# TRMT12 – tRNA wybutosine-synthesizing protein 2 homolog in Homo sapiens

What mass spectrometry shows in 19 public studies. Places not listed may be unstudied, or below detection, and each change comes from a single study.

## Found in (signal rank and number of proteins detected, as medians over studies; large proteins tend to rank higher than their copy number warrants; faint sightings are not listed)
- MCF7 cells: no. 3900 of 6600 (3 studies, 2500 to 4600)
- RC-K8 cells: no. 4500 of 7800 (1 study)
- K562 cells: no. 4100 of 5900 (3 studies, 3800 to 5100)
- JJN-3 cells: no. 5000 of 8400 (1 study)
- HT-1080 cells: no. 5100 of 8900 (1 study)
- Jurkat cells: no. 5400 of 7700 (1 study)
- NCI-H929 cells: no. 5800 of 8500 (1 study)
- PSN1 cells: no. 6200 of 8900 (1 study)
- 1321N1 cells: no. 7300 of 11000 (1 study)

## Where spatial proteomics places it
- cytosol, including cytoskeleton: MCF7 cells, NCI-H322 cells, U251 cells
- cytosol: NCI-H1975 cells

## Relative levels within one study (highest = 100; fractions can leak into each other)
- HCC38 cells 100, HCC1419 cells 91, MCF7 cells 87, SUM149PT cells 63, down to T47D cells 46
- MOLT-14 cells 100, NALM-16 cells 94, 380 cells 85, Jurkat cells 80, down to TALL-104 cells 25

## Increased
- long-term estrogen deprivation vs parental regular medium, in human MCF7 breast cancer cells: 1.5-fold (n=3)

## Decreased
- day 4 vs day 0 of neuronal differentiation, in H9 human embryonic stem cells differentiating into induced neurons by NGN2 induction: 1.5-fold (n=2)
- day 6 vs day 0 of neuronal differentiation, in H9 human embryonic stem cells differentiating into induced neurons by NGN2 induction: 1.5-fold (n=2)
- day 8 vs day 0 of neuronal differentiation, in H9 human embryonic stem cells differentiating into induced neurons by NGN2 induction: 1.9-fold (n=2)
- day 10 vs day 0 of neuronal differentiation, in H9 human embryonic stem cells differentiating into induced neurons by NGN2 induction: 2.3-fold (n=2)
- day 12 vs day 0 of neuronal differentiation, in H9 human embryonic stem cells differentiating into induced neurons by NGN2 induction: 1.6-fold (n=2)
- doxycycline-induced CDS2 knockout vs DMSO vehicle, in human OMM2.5 uveal melanoma cells expressing Cas9 with a doxycycline-inducible CDS2 sgRNA: 1.4-fold (n=3)
- 5 uM brequinar (24 h) vs DMSO, in human PaTu-8988T pancreatic cancer cells: 1.4-fold (n=3)